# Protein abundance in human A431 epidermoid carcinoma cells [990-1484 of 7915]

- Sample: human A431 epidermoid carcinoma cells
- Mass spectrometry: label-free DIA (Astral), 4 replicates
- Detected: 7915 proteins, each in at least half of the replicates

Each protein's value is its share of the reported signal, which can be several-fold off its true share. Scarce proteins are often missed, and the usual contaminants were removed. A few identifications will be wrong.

990. SLC2A4RG | 0.016%, found in 2 of 4
991. PMM2 | 0.016%
992. EHD4 | 0.016%
993. PLS1 | 0.016%
994. ERLIN2 | 0.016%
995. PSMD10 | 0.016%
996. BCCIP | 0.016%
997. SF3A2 | 0.016%
998. ATP5ME | 0.016%
999. ACAT2 | 0.016%
1000. MOB1A/MOB1B | 0.016%
1001. HSD17B4 | 0.016%
1002. TWF1 | 0.016%
1003. SEC24C | 0.016%
1004. MBOAT7 | 0.016%
1005. TMCO1 | 0.016%
1006. METAP1 | 0.016%
1007. CSNK2A3/CSNK2A1 | 0.016%
1008. IRF3 | 0.016%
1009. LMAN2 | 0.016%
1010. STOML2 | 0.016%
1011. SLC39A9 | 0.016%
1012. FKBP2 | 0.016%
1013. RPA1 | 0.016%
1014. SMC3 | 0.016%
1015. HK1 | 0.016%
1016. RPA2 | 0.016%
1017. PPID | 0.016%
1018. SSR1 | 0.016%
1019. SRSF4 | 0.016%
1020. CHLSN | 0.016%
1021. RNPS1 | 0.016%
1022. TACSTD2 | 0.016%
1023. TSPAN3 | 0.016%
1024. PIR | 0.016%
1025. CETN2 | 0.016%
1026. CHMP5 | 0.016%
1027. SLC30A7 | 0.016%
1028. SPCS3 | 0.016%
1029. MAGED2 | 0.016%
1030. GFUS | 0.016%
1031. RHEB | 0.016%
1032. HEXB | 0.016%
1033. MOGS | 0.016%
1034. NIP7 | 0.016%
1035. YBX3 | 0.016%
1036. IGF2BP2 | 0.016%
1037. ECI1 | 0.016%
1038. PDCD5 | 0.016%
1039. PPP1CC | 0.016%
1040. SEC13 | 0.016%
1041. LAP3 | 0.016%
1042. SF3A1 | 0.016%
1043. EMD | 0.016%
1044. PAFAH1B3 | 0.016%
1045. EIF3M | 0.016%
1046. DYNC1I2 | 0.016%
1047. BCL2L2/PABPN1 | 0.016%
1048. LRPAP1 | 0.016%
1049. NSF | 0.015%
1050. LSM4 | 0.015%
1051. KYAT3 | 0.015%
1052. EHD1 | 0.015%
1053. NUTF2 | 0.015%
1054. TIPRL | 0.015%
1055. TRAPPC3 | 0.015%
1056. SRRM2 | 0.015%
1057. EIF2B2 | 0.015%
1058. RPL7L1 | 0.015%
1059. VAMP3/VAMP2 | 0.015%
1060. TBCB | 0.015%
1061. ARHGDIB | 0.015%
1062. MYO1C | 0.015%
1063. SYNGR2 | 0.015%
1064. SRRM1 | 0.015%
1065. UAP1 | 0.015%
1066. GNG12 | 0.015%
1067. AK2 | 0.015%
1068. COLGALT1 | 0.015%
1069. TMSB10 | 0.015%
1070. STAT1 | 0.015%
1071. UCHL5 | 0.015%
1072. TTC1 | 0.015%
1073. MOV10 | 0.015%
1074. UGP2 | 0.015%
1075. GNPDA1 | 0.015%
1076. CYRIB | 0.015%
1077. NRDC | 0.015%
1078. SEC23B | 0.015%
1079. CELF1 | 0.015%
1080. NUP50 | 0.015%
1081. SULT1A2/SULT1A1/SULT1A3/… | 0.015%
1082. LCN2 | 0.015%
1083. HTATSF1 | 0.015%
1084. ABCF2 | 0.015%
1085. LYPLA2 | 0.015%
1086. SRP54 | 0.015%
1087. NUDT5 | 0.015%
1088. RRS1 | 0.015%
1089. SAFB | 0.015%
1090. DNMT1 | 0.015%
1091. CPSF6 | 0.015%
1092. SCAMP2 | 0.015%
1093. PSMG1 | 0.015%
1094. GET3 | 0.015%
1095. NHERF1 | 0.015%
1096. EIF2AK2 | 0.015%
1097. ACACA | 0.015%
1098. H1-4 | 0.014%
1099. TPPP | 0.014%
1100. F11R | 0.014%
1101. NUMB | 0.014%
1102. ITGA6 | 0.014%
1103. EIF3K | 0.014%
1104. AP2A1 | 0.014%
1105. DENR | 0.014%
1106. ACAD9 | 0.014%
1107. UBL5 | 0.014%
1108. PACSIN3 | 0.014%
1109. DNAJC11 | 0.014%
1110. CARS1 | 0.014%
1111. UBAP2L | 0.014%
1112. ERG28 | 0.014%
1113. U2SURP | 0.014%
1114. NIBAN1 | 0.014%
1115. PACSIN2 | 0.014%
1116. HSPBP1 | 0.014%
1117. DNAJB11 | 0.014%
1118. UQCRB | 0.014%
1119. EIF4G2 | 0.014%
1120. LUC7L2 | 0.014%
1121. H1-3 | 0.014%
1122. CAB39 | 0.014%
1123. LRRC47 | 0.014%
1124. TRIR | 0.014%
1125. BANF1 | 0.014%
1126. PRKCI | 0.014%
1127. ZMPSTE24 | 0.014%
1128. UBE2L6 | 0.014%
1129. DDX6 | 0.014%
1130. UBE2V2 | 0.014%
1131. CBX5 | 0.014%
1132. NAA10 | 0.014%
1133. PSMG2 | 0.014%
1134. PPCS | 0.014%
1135. DNPEP | 0.014%
1136. NUP155 | 0.014%
1137. NOP16 | 0.014%
1138. ECH1 | 0.014%
1139. CALD1 | 0.014%
1140. NCEH1 | 0.014%
1141. EIF4E | 0.014%
1142. RDX | 0.014%
1143. NIT2 | 0.014%
1144. CLTA | 0.014%
1145. FAF1 | 0.014%
1146. SAR1B | 0.014%
1147. RAB8A | 0.014%
1148. PTPN1 | 0.014%
1149. IDH2 | 0.014%
1150. NOP58 | 0.014%
1151. ANXA4 | 0.014%
1152. NAT10 | 0.014%
1153. H2BC1/H2BK1/H2BC26/… | 0.014%
1154. MAD2L1 | 0.014%
1155. UBA5 | 0.014%
1156. NMI | 0.014%
1157. ME2 | 0.014%
1158. AKR7A2 | 0.014%
1159. ATAD3A | 0.014%
1160. MESD | 0.014%
1161. DDX19A/DDX19B | 0.014%
1162. CCDC47 | 0.014%
1163. TCEA1 | 0.014%
1164. PYCR2 | 0.014%
1165. PNPO | 0.014%
1166. HDAC2 | 0.014%
1167. ARL6IP1 | 0.014%
1168. TMEM205 | 0.013%
1169. LSR | 0.013%
1170. PRPF40A | 0.013%
1171. PFKM | 0.013%
1172. SERPINB6 | 0.013%
1173. UFD1 | 0.013%
1174. PPAT | 0.013%
1175. HNRNPUL1 | 0.013%
1176. FBXO2 | 0.013%
1177. MVD | 0.013%
1178. THEM6 | 0.013%
1179. IFI16 | 0.013%
1180. BPNT1 | 0.013%
1181. NT5C2 | 0.013%
1182. FDXR | 0.013%
1183. MKI67 | 0.013%
1184. TXLNA | 0.013%
1185. GATD3 | 0.013%
1186. TMED5 | 0.013%
1187. TXNL1 | 0.013%
1188. SPCS2 | 0.013%
1189. UPF1 | 0.013%
1190. FTSJ3 | 0.013%
1191. PRMT5 | 0.013%
1192. NIPSNAP2 | 0.013%
1193. CMBL | 0.013%
1194. GFM1 | 0.013%
1195. GNL1 | 0.013%
1196. PTGR1 | 0.013%
1197. SCRN1 | 0.013%
1198. TFAM | 0.013%
1199. CBR1 | 0.013%
1200. PPIL1 | 0.013%
1201. ETHE1 | 0.013%
1202. YKT6 | 0.013%
1203. UBE2Z | 0.013%
1204. ACP1 | 0.013%
1205. DPP3 | 0.013%
1206. ADSL | 0.013%
1207. CTNNB1 | 0.013%
1208. VBP1 | 0.013%
1209. CTPS1 | 0.013%
1210. HADH | 0.013%
1211. NPLOC4 | 0.013%
1212. UPP1 | 0.013%
1213. SFSWAP | 0.013%
1214. NIBAN2 | 0.013%
1215. AK4 | 0.013%
1216. GMDS | 0.013%
1217. COX5A | 0.013%
1218. MAGT1 | 0.013%
1219. COG6 | 0.013%
1220. PDIA5 | 0.013%
1221. TMED9 | 0.013%
1222. EIF3A | 0.013%
1223. LARS1 | 0.013%
1224. PDLIM5 | 0.013%
1225. EDC4 | 0.013%
1226. RBBP4 | 0.013%
1227. ROMO1 | 0.013%
1228. SPR | 0.013%
1229. BICD2 | 0.013%
1230. WBP11 | 0.013%
1231. NKRF | 0.013%
1232. MON2 | 0.013%
1233. TIMM44 | 0.013%
1234. SNX12 | 0.013%
1235. SNRPC | 0.013%
1236. PML | 0.013%
1237. ADSS2 | 0.013%
1238. LSG1 | 0.013%
1239. COX16 | 0.013%
1240. ITGB5 | 0.013%
1241. POLR2B | 0.013%
1242. GPRC5A | 0.012%
1243. FLOT2 | 0.012%
1244. RAP1B/RAP1BL | 0.012%
1245. CHD4 | 0.012%
1246. KPNA3 | 0.012%
1247. GLOD4 | 0.012%
1248. NDUFA12 | 0.012%
1249. TXNDC12 | 0.012%
1250. PSMB10 | 0.012%
1251. BLMH | 0.012%
1252. CSNK2A2 | 0.012%
1253. PPP2R5D | 0.012%
1254. LAD1 | 0.012%
1255. GSTK1 | 0.012%
1256. BOP1 | 0.012%
1257. GTF2F2 | 0.012%
1258. COPS4 | 0.012%
1259. MRPS22 | 0.012%
1260. CWF19L1 | 0.012%
1261. GTF2I | 0.012%
1262. UBTF | 0.012%
1263. UBE2K | 0.012%
1264. FAM50A | 0.012%
1265. PLCH1 | 0.012%
1266. SCAF11 | 0.012%
1267. CLINT1 | 0.012%
1268. PRKAR1A | 0.012%
1269. PCBD1 | 0.012%
1270. CDC123 | 0.012%
1271. CLDN11 | 0.012%
1272. APOBEC3C | 0.012%
1273. FTH1 | 0.012%
1274. LYAR | 0.012%
1275. RFC2 | 0.012%
1276. TMA7 | 0.012%
1277. SRRT | 0.012%
1278. GPD2 | 0.012%
1279. SURF4 | 0.012%
1280. S100A10 | 0.012%
1281. DDX47 | 0.012%
1282. LSM8 | 0.012%
1283. ESYT1 | 0.012%
1284. GLG1 | 0.012%
1285. SAMHD1 | 0.012%
1286. HYPK | 0.012%
1287. VPS26A | 0.012%
1288. HEATR1 | 0.012%
1289. CCDC86 | 0.012%
1290. CPOX | 0.012%
1291. COG2 | 0.012%
1292. TMEM33 | 0.012%
1293. WASHC4 | 0.012%
1294. SMC2 | 0.012%
1295. ACSL3 | 0.012%
1296. APEH | 0.012%
1297. TPD52 | 0.012%
1298. UBA2 | 0.012%
1299. PRPF3 | 0.012%
1300. ARL1 | 0.012%
1301. BCLAF1 | 0.012%
1302. PFKL | 0.012%
1303. ADRM1 | 0.012%
1304. NOC2L | 0.012%
1305. GALE | 0.012%
1306. MAP4 | 0.012%
1307. SMC1A | 0.012%
1308. NSUN5 | 0.012%
1309. RBM17 | 0.012%
1310. MYH14 | 0.012%
1311. PKN2 | 0.012%
1312. MAT2B | 0.012%
1313. PDHA1 | 0.012%
1314. IPO4 | 0.012%
1315. XRN2 | 0.012%
1316. HMOX2 | 0.012%
1317. NDRG3 | 0.012%
1318. NAXE | 0.012%
1319. NAA15 | 0.012%
1320. NOSIP | 0.012%
1321. STK24 | 0.012%
1322. HDAC1 | 0.012%
1323. ARL3 | 0.012%
1324. CD151 | 0.012%
1325. FABP5 | 0.012%
1326. CCAR2 | 0.012%
1327. PLOD1 | 0.012%
1328. PHF6 | 0.012%
1329. UBXN1 | 0.011%
1330. HLA-C | 0.011%
1331. PGM2 | 0.011%
1332. CRYBG1 | 0.011%
1333. TOP2A | 0.011%
1334. PEPD | 0.011%
1335. TYMS | 0.011%
1336. PDCD11 | 0.011%
1337. FAH | 0.011%
1338. PPFIA1 | 0.011%
1339. SEC11A | 0.011%
1340. TRMT10C | 0.011%
1341. DDX46 | 0.011%
1342. WDR43 | 0.011%
1343. ARGLU1 | 0.011%
1344. HACD3 | 0.011%
1345. SERF2 | 0.011%
1346. MRPS33 | 0.011%
1347. NT5DC1 | 0.011%
1348. UBR5 | 0.011%
1349. ABCF3 | 0.011%
1350. ZC3H15 | 0.011%
1351. COPS3 | 0.011%
1352. DLG1 | 0.011%
1353. TCERG1 | 0.011%
1354. TIAL1 | 0.011%
1355. PCYOX1 | 0.011%
1356. YTHDF2 | 0.011%
1357. M6PR | 0.011%
1358. SF1 | 0.011%
1359. RPA3 | 0.011%
1360. COASY | 0.011%
1361. PNO1 | 0.011%
1362. THOC3 | 0.011%
1363. PAWR | 0.011%
1364. CDC5L | 0.011%
1365. SWAP70 | 0.011%
1366. DCTN2 | 0.011%
1367. CHMP2A | 0.011%
1368. SMU1 | 0.011%
1369. CLUH | 0.011%
1370. NUDCD1 | 0.011%
1371. NDUFS6 | 0.011%
1372. NOP2 | 0.011%
1373. CCDC33 | 0.011%, found in 3 of 4
1374. PSMD5 | 0.011%
1375. MYO6 | 0.011%
1376. AP2S1 | 0.011%
1377. RPS6KA3 | 0.011%
1378. RNMT | 0.011%
1379. GAR1 | 0.011%
1380. SLC29A1 | 0.011%
1381. ROCK1 | 0.011%
1382. ATXN2L | 0.011%
1383. SDF4 | 0.011%
1384. TM9SF2 | 0.011%
1385. MT2A/MT1E/MT1G/… | 0.011%
1386. EPCAM | 0.011%
1387. IFI35 | 0.011%
1388. RPS27L | 0.011%
1389. PBDC1 | 0.011%
1390. MTREX | 0.011%
1391. AFG3L2 | 0.011%
1392. PSMD3 | 0.011%
1393. SNX5 | 0.011%
1394. NCAPH | 0.011%
1395. SNRPE | 0.011%
1396. DBT | 0.011%
1397. GRN | 0.011%
1398. POLR2E | 0.011%
1399. RAB18 | 0.011%
1400. GABARAPL2 | 0.011%
1401. DAD1 | 0.011%
1402. ARF6 | 0.011%
1403. ATP5IF1 | 0.011%
1404. CZIB | 0.011%
1405. KTN1 | 0.011%
1406. DECR1 | 0.011%
1407. POLR1C | 0.011%
1408. C11orf98 | 0.011%
1409. ARHGEF1 | 0.011%
1410. GHITM | 0.011%
1411. STRBP | 0.011%
1412. MTHFD2 | 0.011%
1413. COX5B | 0.011%
1414. UFC1 | 0.011%
1415. MAPKAPK5 | 0.011%
1416. FKBP8 | 0.011%
1417. SLC2A1 | 0.011%
1418. POR | 0.011%
1419. ENAH | 0.011%
1420. ARPC5L | 0.011%
1421. RHOG | 0.011%
1422. NOPCHAP1 | 0.011%
1423. PAFAH1B1 | 0.011%
1424. PTPN11 | 0.011%
1425. LONP1 | 0.01%
1426. IARS2 | 0.01%
1427. MRPS18B | 0.01%
1428. ACOX1 | 0.01%
1429. BAG3 | 0.01%
1430. BYSL | 0.01%
1431. UBA3 | 0.01%
1432. SLC35B2 | 0.01%
1433. PGLS | 0.01%
1434. NDUFA6 | 0.01%
1435. NUP133 | 0.01%
1436. RTRAF | 0.01%
1437. PKP3 | 0.01%
1438. SMARCA5 | 0.01%
1439. GPS1 | 0.01%
1440. POLR2H | 0.01%
1441. CHMP6 | 0.01%
1442. VPS4B | 0.01%
1443. COPS5 | 0.01%
1444. CGAS | 0.01%
1445. SPINT2 | 0.01%
1446. TACO1 | 0.01%
1447. EIF1/EIF1B | 0.01%
1448. FANCI | 0.01%
1449. ATP6V1B2 | 0.01%
1450. NDUFS2 | 0.01%
1451. CUL1 | 0.01%
1452. RIPK1 | 0.01%
1453. CTSZ | 0.01%
1454. ENOPH1 | 0.01%
1455. AP1M1 | 0.01%
1456. NHP2 | 0.01%
1457. GRSF1 | 0.01%
1458. BAG6 | 0.01%
1459. NDUFS7 | 0.01%
1460. CSNK1A1 | 0.01%
1461. SH3GL1 | 0.01%
1462. SART3 | 0.01%
1463. CISD1 | 0.01%
1464. MTHFD1L | 0.01%
1465. RO60 | 0.01%
1466. COPS2 | 0.01%
1467. AP3B1 | 0.01%
1468. PMPCB | 0.01%
1469. MYG1 | 0.01%
1470. MRPS28 | 0.01%
1471. GALK1 | 0.01%
1472. FTL | 0.01%
1473. RRM2 | 0.01%
1474. CFAP36 | 0.01%
1475. HSPA14 | 0.01%
1476. GRB2 | 0.01%
1477. TPP2 | 0.01%
1478. IST1 | 0.01%
1479. RAB33B | 0.01%
1480. RFC3 | 0.01%
1481. TBL1XR1 | 0.01%
1482. NOC3L | 0.01%
1483. RAD23A | 0.0099%
1484. TXNDC17 | 0.0099%